**Mus musculus Hypk – Huntingtin-interacting protein K [Q9CR41]**

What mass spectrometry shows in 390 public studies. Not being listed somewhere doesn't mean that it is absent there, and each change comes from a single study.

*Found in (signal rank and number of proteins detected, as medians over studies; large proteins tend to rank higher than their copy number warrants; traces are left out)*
- pancreatic cancer organoids: #440 of 5100 (1 study)
- pluripotent stem cells: #570 of 7000 (1 study)
- CGR8 cells: #540 of 6000 (1 study)
- MIN6 cells: #770 of 8300 (1 study)
- dentate gyrus granule cell layer: #550 of 3700 (1 study)
- pre-B cells: #550 of 3000 (2 studies, 330 to 770)
- hippocampal CA pyramidal cell layer: #630 of 3800 (1 study)
- small cell lung cancer cells: #780 of 5700 (1 study)
- Renca cells: #330 of 920 (1 study)
- E0771 cells: #930 of 6000 (1 study)
- Hepa 1-6 cells: #980 of 6100 (2 studies, 380 to 1600)
- pancreatic cancer cells: #1100 of 7100 (1 study)
- renal proximal tubule cells: #600 of 2000 (1 study)
- round spermatids: #1100 of 6100 (2 studies, 600 to 1500)
- C2C12 myoblasts: #570 of 1700 (1 study)
- granulosa cells: #820 of 3200 (1 study)
- cortical cultures: #480 of 1100 (1 study)
- BMA3.1A7 cells: #1100 of 5500 (1 study)
- Pfa1 cells: #950 of 4100 (1 study)
- spinal cord stem cell cultures: #1300 of 7700 (1 study)
- blood progenitor cells: #1400 of 8300 (1 study)
- hematopoietic progenitor cells: #1300 of 6600 (1 study)
- spermatocytes: #1300 of 7000 (1 study)
- BV-2 cells: #1300 of 6100 (4 studies, 920 to 1900)
- calvarial osteoblasts: #1100 of 4800 (1 study)
- spermatogonia: #1400 of 7300 (1 study)
- activated splenocytes: #1200 of 5000 (1 study)
- retinal progenitor cells: #1200 of 4700 (1 study)
- lung adenocarcinoma cells: #1300 of 5500 (1 study)
- full-grown oocytes: #850 of 2200 (1 study)
- neural progenitor cells: #1300 of 4600 (2 studies, 910 to 1600)
- CD8+ T cells: #1500 of 6600 (13 studies, middle half 840 to 2400)
- muscle satellite cells: #970 of 2700 (1 study)
- Th17 cells: #1000 of 3100 (1 study)
- C2C12 myotubes: #1100 of 3600 (3 studies, 1000 to 3400)
- mammary tumor cells: #1000 of 2700 (1 study)
- embryonic cerebral cortex: #1600 of 6200 (2 studies, 770 to 2400)
- femur: #1700 of 6200 (1 study)
- immortalized bone marrow-derived macrophages: #1500 of 5100 (3 studies, 260 to 2100)
- mIMCD-3 cells: #1500 of 5100 (2 studies, 1200 to 1900)
- neuroblastoma tumor: #2000 of 8200 (2 studies, 940 to 3000)
- pericytes: #1600 of 5000 (1 study)
- oocytes and preimplantation embryos: #1100 of 2600 (1 study)
- colon: #2000 of 7500 (5 studies, 1400 to 3700)
- quadriceps muscle: #1600 of 4700 (2 studies, 1400 to 1700)
- testis: #2000 of 7800 (4 studies, 1800 to 3600)
- morula: #1300 of 3300 (1 study)
- AML12 cells: #1500 of 4100 (3 studies, 1500 to 2400)
- RAW264.7 cells: #1700 of 5100 (4 studies, 1100 to 2800)
- embryonic stem cells: #1700 of 5000 (24 studies, middle half 1300 to 2300)
- bone marrow-derived dendritic cells: #1400 of 3200 (1 study)
- embryonic fibroblasts: #1900 of 6400 (20 studies, middle half 1100 to 3000)
- Ba/F3 cells: #1700 of 4900 (3 studies, 1500 to 3200)
- thymus: #2200 of 7800 (3 studies, 2200 to 3100)
- forearm bone: #2000 of 6400 (1 study)
- MutuDC cells: #2000 of 6400 (1 study)
- bEnd.3 cells: #1900 of 5300 (2 studies, 1800 to 1900)
- pelvis: #2000 of 6100 (1 study)
- intestine: #2300 of 7600 (3 studies, 2100 to 3000)
- lens: #1400 of 3100 (2 studies, 1000 to 1900)
- soleus muscle: #1700 of 3900 (4 studies, 1000 to 3100)
- MII oocytes: #1300 of 2300 (1 study)
- natural killer cells: #1800 of 4600 (2 studies, 860 to 2800)
- Hoxb8-derived macrophages: #1800 of 4300 (1 study)
- LM3 cells: #2100 of 5800 (1 study)
- Neuro-2a cells: #2000 of 5500 (2 studies, 1400 to 2700)
- macrophages: #2000 of 5500 (2 studies, 1600 to 2400)
- glomerulus: #2400 of 7400 (2 studies, 670 to 4100)
- 1-cell embryo: #1400 of 2500 (1 study)
- fibroblasts: #2200 of 6400 (2 studies, 1700 to 2700)
- left atrium: #2100 of 5500 (1 study)
- posterior presomitic mesoderm: #2400 of 7400 (1 study)
- GT1-7 cells: #1700 of 3700 (1 study)
- alveolar macrophages: #1800 of 4000 (1 study)
- activated B cells: #2500 of 7800 (2 studies, 2200 to 2800)
- T cells: #2300 of 6800 (2 studies, 790 to 3900)
- oocytes: #1700 of 3600 (5 studies, 590 to 2400)
- iKras PDAC cells: #2000 of 5100 (1 study)
- bone marrow-derived macrophages: #2300 of 6200 (7 studies, 1400 to 4100)
- Hoxb8-FL cells: #1500 of 2600 (1 study)
- CD4+ T cells: #2300 of 6100 (5 studies, 740 to 3200)
- NIH-3T3 cells: #2000 of 4600 (8 studies, middle half 1400 to 2100)
- reticulocytes: #1300 of 2000 (1 study)
- neural stem cells: #1900 of 4000 (3 studies, 410 to 3800)
- somites: #2500 of 7500 (1 study)
- cancer-associated fibroblasts: #2200 of 5500 (1 study)
- heart left ventricle: #1800 of 3500 (2 studies, 1500 to 2000)
- anterior presomitic mesoderm: #2600 of 7500 (1 study)
- osteoclasts: #1700 of 3400 (1 study)
- AML cells: #2200 of 5600 (1 study)
- kidney medullary cells: #1900 of 4200 (1 study)
- muscle stem cells: #2300 of 5900 (2 studies, 2200 to 2400)
- rectus femoris muscle: #1600 of 2700 (1 study)
- cultured microglia: #2600 of 7000 (1 study)
- mast cells: #2500 of 6600 (1 study)
- spleen: #2800 of 7800 (8 studies, middle half 2300 to 3200)
- primary myoblasts: #2200 of 5000 (2 studies, 2000 to 2400)
- gastrocnemius muscle: #2100 of 4700 (2 studies, 1500 to 2800)
- 8-cell embryo: #1500 of 2400 (1 study)
- heart: #2200 of 4700 (17 studies, middle half 1800 to 3300)
- peritoneal macrophages: #2600 of 6800 (1 study)
- muscle-tendon junction: #1900 of 3400 (1 study)
- 3T3-L1 adipocytes: #1700 of 3000 (1 study)
- frontal cortex: #2000 of 4000 (2 studies, 710 to 3300)
- lens fiber cells: #1600 of 2400 (1 study)
- Hoxb8 progenitor cells: #2200 of 4800 (1 study)
- pancreatic epithelial cells: #2400 of 5400 (1 study)
- IMG microglial cells: #2900 of 7700 (2 studies, 2300 to 3500)
- midbrain: #2400 of 5100 (1 study)
- brown adipose tissue: #2600 of 6000 (2 studies, 2400 to 2800)
- Th2 cells: #2800 of 7200 (1 study)
- cytotoxic T cells: #2700 of 6600 (5 studies, 2500 to 2800)
- naive CD4+ T cells: #1900 of 3100 (1 study)
- cerebellum: #2600 of 6000 (2 studies, 2000 to 3200)
- large intestine: #2900 of 7300 (1 study)
- right atrium: #2500 of 5500 (1 study)
- liver: #2500 of 5500 (47 studies, middle half 1900 to 3100)
- blastocyst: #2300 of 4300 (2 studies, 1700 to 2900)
- tendon: #2100 of 3600 (1 study)
- head: #2700 of 5800 (1 study)
- skin fibroblasts: #2600 of 5400 (1 study)
- aorta: #2400 of 4800 (1 study)
- right ventricle: #2500 of 5000 (2 studies, 2100 to 2900)
- bone marrow pro/pre-B cells: #2300 of 4200 (1 study)
- hepatocytes: #2600 of 5300 (4 studies, 640 to 5300)
- epididymal white adipose tissue: #2700 of 5500 (4 studies, 1400 to 3900)
- ovary: #3200 of 7900 (1 study)
- cortical neurons: #2800 of 6000 (5 studies, 1500 to 5400)
- MH22a cells: #2900 of 6300 (1 study)
- embryo: #2700 of 5400 (2 studies, 2300 to 3100)
- J774A.1 cells: #2800 of 5900 (1 study)
- cerebral cortex: #3000 of 6500 (6 studies, 2100 to 5900)
- gastruloids: #2600 of 5000 (1 study)
- glomeruli: #3600 of 9700 (1 study)
- gonadal adipose tissue: #3000 of 6400 (1 study)
- skeletal muscle: #2300 of 3800 (8 studies, middle half 1800 to 2600)
- cecum: #2500 of 4200 (1 study)
- Y1 cells: #2200 of 3400 (1 study)
- muscle: #2300 of 3500 (2 studies)
- NCU10K cells: #2300 of 3600 (1 study)
- diaphragm: #3100 of 6100 (1 study)
- CLU177 cells: #2500 of 4100 (1 study)
- small intestine: #3100 of 6000 (2 studies, 1600 to 4500)
- left ventricle: #2800 of 4900 (3 studies, 1700 to 3000)
- brain endothelial cells: #3000 of 5500 (3 studies, 2800 to 3600)
- lung tumor: #3000 of 5500 (1 study)
- gonadal white adipocytes: #3500 of 7600 (1 study)
- γδT17 cells: #3100 of 6100 (1 study)
- cortical neurons (Mus musculus with West Nile virus): #2800 of 4800 (1 study)
- liver sinusoidal endothelial cells: #3300 of 6500 (1 study)
- podocytes: #3500 of 7400 (1 study)
- striatum: #3200 of 6100 (6 studies, 2600 to 5700)
- hypothalamus: #3500 of 7100 (3 studies, 2400 to 3500)
- T-cell blasts: #2700 of 4100 (1 study)
- hippocampus: #2800 of 4400 (11 studies, middle half 2500 to 3000)
- subcutaneous white adipose tissue: #3500 of 7100 (2 studies, 2600 to 4400)
- cortico-hippocampal neurons: #2600 of 3800 (1 study)
- fetal liver HSPCs: #2600 of 3800 (1 study)
- retina: #2800 of 4500 (4 studies, 2100 to 2900)
- lung: #3700 of 7400 (8 studies, middle half 3200 to 4200)
- spinal cord neural stem cells: #3200 of 5400 (1 study)
- pancreatic islets: #3600 of 7000 (2 studies, 2800 to 4400)
- stomach: #3800 of 7700 (3 studies, 3300 to 4000)
- B cells: #3400 of 6000 (1 study)
- brain: #3400 of 6100 (19 studies, middle half 2800 to 4000)
- cardiac outflow tract: #3500 of 6200 (1 study)
- bone marrow monocytes: #2800 of 4100 (1 study)
- spinal cord macrophages: #4100 of 8400 (1 study)
- corpus callosum: #3000 of 4500 (1 study)
- neocortex: #3200 of 5100 (1 study)
- hippocampal neurons: #4000 of 8000 (1 study)
- B16-F10 cells: #3900 of 7400 (1 study)
- calvaria: #3100 of 4600 (1 study)
- naive CD8+ T cells: #3200 of 4700 (2 studies, 2800 to 3600)
- cultured hippocampal neurons: #3100 of 4400 (1 study)
- kidney: #3900 of 6800 (9 studies, middle half 2800 to 3900)
- leukemia stem cells: #3700 of 6100 (2 studies, 1800 to 5500)
- B16 cells: #3500 of 5600 (1 study)
- microglia: #3700 of 6300 (5 studies, 730 to 4600)
- spleen B cells: #3700 of 5900 (2 studies, 3400 to 4000)
- embryo head: #4200 of 7400 (1 study)
- prefrontal cortex: #3900 of 6300 (2 studies, 3800 to 4100)
- NSC-34 cells: #4000 of 6300 (1 study)
- astrocytes: #4300 of 6800 (2 studies, 3900 to 4600)
- cortical astrocytes: #4400 of 6500 (1 study)
- thalamus: #5100 of 8800 (1 study)
- kidney glomerulus: #5300 of 8800 (1 study)
- colon epithelial cells: #4700 of 6800 (3 studies, 1800 to 5200)
- forebrain: #5100 of 7600 (1 study)
- primary neurons: #6200 of 9200 (1 study)

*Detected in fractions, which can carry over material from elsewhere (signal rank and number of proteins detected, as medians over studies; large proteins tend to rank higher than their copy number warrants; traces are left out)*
- J774 macrophages, light membranes: #360 of 3100 (1 study)
- iKras PDAC cells, OOPS organic phase: #430 of 2600 (1 study)
- MC38 cells, culture medium: #410 of 1800 (1 study)
- bone marrow, cytoplasm: #1100 of 8000 (1 study)
- kidney, nuclear extract: #1300 of 7200 (1 study)
- embryonic stem cells, nucleus: #1600 of 6700 (1 study)
- liver, nuclear extract: #1800 of 6500 (1 study)
- lung, nuclear extract: #2200 of 7400 (1 study)

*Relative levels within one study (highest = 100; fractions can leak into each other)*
- BV-2 cells 100, cultured microglia 27, microglia 22
- small intestine 100, kidney 93, skeletal muscle 80, heart 72, down to bone marrow 20
- fractions of neural stem cells: cytosol 100, whole 55, nucleus 20

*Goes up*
- LPS + IL-4 stimulation vs naive [primary B cells from mouse lymph nodes, activated in culture]: 1.8× (n=3)
- activated vs naive [primary B cells from mouse lymph nodes]: 2.4× (n=3)
- LPS and IL-4 (24 h) vs naive [CD19+ B cells sorted from lymph nodes of adult C57BL/6 mice]: 2.4× (n=3)
- anti-CD40 + IL-4 (40 h) vs naive [B cells purified from lymph nodes of adult C57BL/6 mice]: 3.5× (n=3)
- anti-IgM (40 h) vs naive [B cells purified from lymph nodes of adult C57BL/6 mice]: 4.4× (n=3)
- anti-IgM + anti-CD40 (40 h) vs naive [B cells purified from lymph nodes of adult C57BL/6 mice]: 4.7× (n=3)
- anti-IgM + anti-CD40 + IL-4 (40 h) vs naive [B cells purified from lymph nodes of adult C57BL/6 mice]: 3.8× (n=3)
- anti-IgM + IL-4 (40 h) vs naive [B cells purified from lymph nodes of adult C57BL/6 mice]: 2.9× (n=3)
- insulin (10 nM, 6 h) vs untreated [conditioned serum-free medium of differentiated C2C12 myotubes]: 1.8× (n=5)
- day 3 vs day 0 of reprogramming, CYLD-deficient [mouse embryonic fibroblasts and early iPSC colonies during reprogramming with Yamanaka factors]: 3.4× (n=3)
- MG132 (9 h) vs untreated (9 h) [cultured early preimplantation embryos of mice]: 2.1× (n=2)
- epiblast-like stem cells (72 h) vs 2iL ground state [mouse E14Tg2a embryonic stem cells]: 1.6× (n=3)
- 2iL to serum/LIF for 7 days vs 2iL [mouse E14Tg2a embryonic stem cells]: 1.6× (n=3)
- 48 h vs 0 h [mouse embryonic stem cell-derived gastruloids]: 1.5× (n=3)
- heterozygous Chchd10 mutant knock-in vs wild type [heart tissue of mice]: 1.8× (n=4)
- LPS (6 h) vs untreated [immortalized mouse macrophages (wild type)]: 1.8× (n=3)
- LPS (24 h) vs untreated [immortalized mouse macrophages (wild type)]: 2× (n=3)
- LPS (6 h) vs untreated, in MARCKS knockout cells [immortalized mouse macrophages with CRISPR MARCKS knockout]: 2.7× (n=3)
- LPS (24 h) vs untreated, in MARCKS knockout cells [immortalized mouse macrophages with CRISPR MARCKS knockout]: 2.3× (n=3)
- wild-type Citrobacter rodentium infection vs uninfected [intestinal epithelial cells isolated from the colon of mice]: 1.4× (n=2)
- IL-4 and IL-33 vs untreated [cultured primary mouse mast cells]: 2× (n=4)
- IgE, IL-4 and IL-33 vs untreated [cultured primary mouse mast cells]: 1.6× (n=4)
- 24 h activation with anti-CD3/CD28 vs resting, young mice [naive CD4+ T cells purified from spleens of mice]: 1.9× (n=3)
- cold (5 °C) vs thermoneutral (30 °C), 3 weeks [subcutaneous white adipose tissue of male C57BL/6J mice]: 1.5× (n=5)

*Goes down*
- blastocyst vs full-grown oocyte [blastocysts from C57BL/6J female x PWK/PhJ male mice, cultured in vitro from 8-cell embryos vs full-grown oocytes of C57BL/6J female mice]: 1.6× (n=2)
- Zbed6 knockout vs wild type [C2C12 mouse myoblast cells]: 1.7×
- CYLD-deficient vs wild-type, day 3 of reprogramming [mouse embryonic fibroblasts and early iPSC colonies during reprogramming with Yamanaka factors]: 1.7× (n=3)
- CYLD-deficient vs wild-type, day 4 of reprogramming [mouse embryonic fibroblasts and early iPSC colonies during reprogramming with Yamanaka factors]: 1.7× (n=3)
- day 4 neutrophils vs day 0 progenitors, control cells [neutrophils differentiated from mouse Hoxb8 cells for 4 days vs mouse Hoxb8 cell-derived progenitors, before differentiation]: 2.8× (n=3)
- postnatal day 30 vs postnatal day 1, wild type [whole lenses of postnatal day 30 C57BL/6J mice vs whole lenses of postnatal day 1 C57BL/6J mice]: 1.6× (n=3)
- old (24 months) vs young (3 months) [whole lung of C57BL/6 mice]: quantified only in young (n=4)
- 24 h 2D culture of primary hepatocytes vs whole liver [primary hepatocytes isolated from liver of adult male C57BL/6NTac mice and 2D-cultured vs liver of adult male C57BL/6NTac mice]: 3.7× (n=8)
- fluvastatin pre-treatment vs none, both LPS + IL-4 in normal medium [splenic B cells from adult C57BL/6J mice]: 1.5× (n=4)
- hypoxia vs normoxia, wild type [murine T cells]: 1.6× (n=4)

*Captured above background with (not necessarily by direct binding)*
- APEX2-CDK3 proximity labeling vs control AAV [biotin-phenol proximity-labeled streptavidin pull-downs from AAV-infected primary mouse cortical neurons]: 15× (n=3)

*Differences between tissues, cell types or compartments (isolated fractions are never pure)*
- kidney vs liver, ZT4 [Mus musculus nuclear extract]: 1.6× higher (n=3)
- kidney vs liver, ZT7 [Mus musculus nuclear extract]: 1.5× higher (n=3)
- Lgr5-high cells vs Lgr5-low cells [Mus musculus]: 1.5× higher (n=12)
- liver vs brain [Mus musculus]: 1.3× higher (n=2)
- nucleus vs whole cell input [mouse neural stem cells]: 2.5× lower (n=4)
- nucleus vs cytosol [mouse neural stem cells]: 4.1× lower (n=4)

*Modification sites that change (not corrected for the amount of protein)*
- S30 phosphorylation (Q9CR41): 72 h of epiblast-like cell induction vs untreated [mouse embryonic stem cells (E14TG2a) differentiated towards epiblast-like cells]: 18× higher (n=4)